Cnot4, CCR4-NOT transcription complex subunit 4 in Mus musculus [Q8BT14]

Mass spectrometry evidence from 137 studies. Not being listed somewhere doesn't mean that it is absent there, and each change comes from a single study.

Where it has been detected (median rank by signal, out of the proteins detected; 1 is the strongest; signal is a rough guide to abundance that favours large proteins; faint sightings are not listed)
• E0771 cells [rank 1700 of 6000 (1 study)]
• cancer-associated fibroblasts [rank 2100 of 5500 (1 study)]
• reticulocytes [rank 1800 of 2700 (1 study)]
• NSC-34 cells [rank 2800 of 6300 (1 study)]
• MIN6 cells [rank 3300 of 8300 (1 study)]
• round spermatids [rank 2900 of 6100 (2 studies, 2700 to 3000)]
• N9 microglia [rank 3000 of 6300 (1 study)]
• ML-1 cells [rank 3100 of 7000 (1 study)]
• B16 cells [rank 2900 of 5600 (1 study)]
• IMG microglial cells [rank 3500 of 7700 (2 studies, 2300 to 4700)]
• femur [rank 3200 of 6200 (1 study)]
• tenocytes [rank 3200 of 6200 (1 study)]
• natural killer cells [rank 2800 of 4600 (1 study)]
• T cells [rank 3500 of 7400 (1 study)]
• Neuro-2a cells [rank 3500 of 7200 (2 studies, 3100 to 3900)]
• cerebral cortex [rank 3600 of 7700 (2 studies, 3500 to 3800)]
• embryonic stem cells [rank 3200 of 5700 (13 studies, middle half 2700 to 3900)]
• B16-F10 cells [rank 3600 of 7400 (1 study)]
• testis [rank 3900 of 8400 (3 studies, 98 to 4000)]
• cytotoxic T cells [rank 3500 of 6600 (1 study)]
• cortical neurons [rank 3700 of 7000 (2 studies, 2000 to 5300)]
• CD8+ T cells [rank 3900 of 7700 (5 studies, 2500 to 4400)]
• lung adenocarcinoma cells [rank 3300 of 5500 (1 study)]
• pluripotent stem cells [rank 3700 of 7000 (1 study)]
• neural progenitor cells [rank 3500 of 6300 (1 study)]
• spermatocytes [rank 3800 of 7000 (1 study)]
• MH22a cells [rank 3600 of 6300 (1 study)]
• neocortex [rank 3400 of 5100 (1 study)]
• cortex [rank 3800 of 6700 (1 study)]
• anterior presomitic mesoderm [rank 4100 of 7500 (1 study)]
• prefrontal cortex [rank 3700 of 6200 (1 study)]
• cortical astrocytes [rank 3800 of 6500 (1 study)]
• posterior presomitic mesoderm [rank 4100 of 7400 (1 study)]
• pancreatic islets [rank 4400 of 8400 (3 studies, 3600 to 4900)]
• neuroblastoma tumor [rank 4300 of 8200 (2 studies, 3300 to 5300)]
• spermatogonia [rank 4100 of 7300 (1 study)]
• thalamus [rank 4500 of 8800 (1 study)]
• NIH-3T3 cells [rank 4000 of 6800 (2 studies, 3200 to 4800)]
• blood progenitor cells [rank 4400 of 8300 (1 study)]
• pancreatic cancer cells [rank 4100 of 7100 (1 study)]
• embryonic fibroblasts [rank 4100 of 6800 (9 studies, middle half 3200 to 4600)]
• Th2 cells [rank 4200 of 7200 (2 studies, 4100 to 4300)]
• C2C12 cells [rank 4200 of 7200 (1 study)]
• forearm bone [rank 4000 of 6400 (1 study)]
• hippocampus [rank 4200 of 7000 (8 studies, middle half 3900 to 4500)]
• pelvis [rank 3900 of 6100 (1 study)]
• somites [rank 4400 of 7500 (1 study)]
• lung tumor [rank 3800 of 5500 (1 study)]
• LLC cells [rank 3800 of 5500 (1 study)]
• muscle stem cells [rank 4300 of 6900 (1 study)]
• dorsal root ganglion [rank 4900 of 8800 (2 studies, 4200 to 5500)]
• lung fibroblasts [rank 4400 of 7100 (1 study)]
• brain [rank 4700 of 8000 (6 studies, 2300 to 6500)]
• bone marrow inflammatory monocytes [rank 4400 of 6700 (1 study)]
• Hepa 1-6 cells [rank 4700 of 7800 (1 study)]
• pancreas [rank 4800 of 7900 (1 study)]
• spleen [rank 4700 of 7600 (2 studies, 4200 to 5200)]
• cultured microglia [rank 4500 of 7000 (1 study)]
• spinal cord stem cell cultures [rank 4800 of 7700 (1 study)]
• lymph node T cells [rank 4500 of 7000 (1 study)]
• B cells [rank 4700 of 7500 (1 study)]
• activated B cells [rank 4800 of 7800 (2 studies, 4300 to 5400)]
• striatum [rank 4900 of 7800 (3 studies, 3000 to 5000)]
• ovary [rank 4900 of 7900 (1 study)]
• bone marrow-derived macrophages [rank 5000 of 8000 (2 studies, 4900 to 5100)]
• CD4+ T cells [rank 4700 of 7100 (3 studies, 4000 to 4800)]
• microglia [rank 4700 of 7000 (3 studies, 3500 to 5100)]
• retina [rank 4900 of 7300 (1 study)]
• BV-2 cells [rank 5200 of 8100 (1 study)]
• colon epithelial cells [rank 5100 of 7700 (1 study)]
• primary neurons [rank 5700 of 9200 (1 study)]
• kidney [rank 6200 of 11000 (1 study)]
• liver [rank 5200 of 7400 (7 studies, 2900 to 6400)]
• lung [rank 6100 of 9700 (1 study)]
• glomeruli [rank 6200 of 9700 (1 study)]

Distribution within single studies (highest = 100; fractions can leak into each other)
• cerebellum 100, hippocampus 72, cerebral cortex 45

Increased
• LPS + IL-4 stimulation vs naive, in primary B cells from mouse lymph nodes, activated in culture: 5.1× (n=3)
• LPS and IL-4 (24 h) vs naive, in CD19+ B cells sorted from lymph nodes of adult C57BL/6 mice: 2.6× (n=3)
• anti-CD40 (40 h) vs naive, in B cells purified from lymph nodes of adult C57BL/6 mice: 2.7× (n=3)
• anti-CD40 + IL-4 (40 h) vs naive, in B cells purified from lymph nodes of adult C57BL/6 mice: 4× (n=3)
• anti-IgM (40 h) vs naive, in B cells purified from lymph nodes of adult C57BL/6 mice: 3.7× (n=3)
• anti-IgM + anti-CD40 (40 h) vs naive, in B cells purified from lymph nodes of adult C57BL/6 mice: 4.6× (n=3); this study has 2 more such comparisons
• Compound 27 Elovl1 inhibitor (7 days) vs vehicle, in membrane fraction of bone marrow cells from INR leukemic mice co-cultured with bone marrow endothelial cells: 1.7× (n=3)
• CD3/CD28 stimulation for 48 h vs not stimulated, Foxk1 knockout, in CD8+ T cells from wild-type mice: 2.2× (n=4)
• SCF (1 h) vs vehicle, in ex vivo lumbar dorsal root ganglia of adult male C57BL/6 mice: 2.4× (n=5)
• Ube2h conditional knockout (Vav1-Cre) vs wild type, in sorted blood reticulocytes of mice: 1.4× (n=3)
• Maea conditional knockout (Vav1-Cre) vs wild type, in sorted blood reticulocytes of mice: 1.5× (n=2)

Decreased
• CRM12 C. rodentium-attached cells (6 dpi) vs uninfected, in EpCAM+ colonic epithelial cells sorted from distal colon of C57BL/6 mice: 1.4× (n=3)
• CYLD-deficient vs wild-type, day 3 of reprogramming, in mouse embryonic fibroblasts and early iPSC colonies during reprogramming with Yamanaka factors: 1.8× (n=3)
• CYLD-deficient vs wild-type, day 4 of reprogramming, in mouse embryonic fibroblasts and early iPSC colonies during reprogramming with Yamanaka factors: 1.7× (n=3)
• 4 weeks vs 1 week of age, in spleen of C57BL/6J mice: 1.5× (n=10)

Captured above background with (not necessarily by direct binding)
• anti-Menin pull-down vs control IgG pull-down, in cerebral cortex of E18.5 mouse embryos: quantified only in Menin IP (n=2)
• TurboID pull-down vs general negative control, in TurboID streptavidin pull-downs from mouse embryonic fibroblast cells: 2.5× (n=5)
• Biotin-pd7SK pull-down vs scrambled Biotin-scr control, in streptavidin pull-downs with biotinylated RNA oligonucleotides from lysate of mouse NSC-34 cells: quantified only in 7SK pull-down (n=3)

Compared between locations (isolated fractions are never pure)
• dorsal spinal cord vs dorsal root ganglia, in Mus musculus: 2.6× lower (n=6)
• nucleus vs whole cell input, in mouse neural stem cells: 3× lower (n=4)

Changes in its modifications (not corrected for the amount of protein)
• S324 phosphorylation (Q8BT14): HBSS starvation (1 h) vs fed DMEM, in ULK1-re-expressing cells, in ULK1/ULK2 double knockout mouse embryonic fibroblasts: 1.6× higher (n=5)
• S432 phosphorylation (Q8BT14): insulin stimulation vs no insulin, both untreated, in 3T3-L1 adipocytes differentiated in culture from fibroblasts: 2× higher (n=4)
• S432 phosphorylation (Q8BT14): insulin (100 nM, 10 min) vs no insulin, in control cells, in mouse 3T3-L1 adipocytes differentiated in culture: 1.9× higher (n=6)
• S432 phosphorylation (Q8BT14): insulin (100 nM, 10 min) vs no insulin, in dexamethasone-treated cells, in mouse 3T3-L1 adipocytes differentiated in culture: 1.6× higher (n=4)
• S432 phosphorylation (Q8BT14): insulin (100 nM, 10 min) vs no insulin, in MPQ-treated cells, in mouse 3T3-L1 adipocytes differentiated in culture: 1.9× higher (n=4)
• S432 phosphorylation (Q8BT14): chronic insulin vs untreated, both insulin-stimulated, in mouse 3T3-L1 adipocytes differentiated in culture: 1.9× lower (n=4)
• S432 phosphorylation (Q8BT14): ruxolitinib and EPO vs EPO alone, wild-type JAK2, in mouse Ba/F3 pro-B cells expressing JAK2: 2× lower (n=4)
• S432 phosphorylation (Q8BT14): TrkC D240A;D242A knock-in vs wild type, in cortex of 4-6 week-old mice: 1.7× lower (n=4)
• S432 phosphorylation (Q8BT14): 4OHT induction of cRAF-ErT2 (2 h) vs non-induced, both with DMSO, in Erk1-knockout, Erk2-null mouse embryonic stem cells expressing analogue-sensitive Erk2 Q103A and inducible cRAF-ErT2: 1.7× higher (n=3)
• S432 phosphorylation (Q8BT14): Fgfr2 lacking exon 18 overexpression vs GFP, in mouse NMuMG mammary epithelial cells stably expressing the indicated construct: 1.8× higher (n=4)
• S432 phosphorylation (Q8BT14): Fgfr2 lacking exon 18 vs full-length Fgfr2, in mouse NMuMG mammary epithelial cells stably expressing the indicated construct: 1.6× higher (n=4)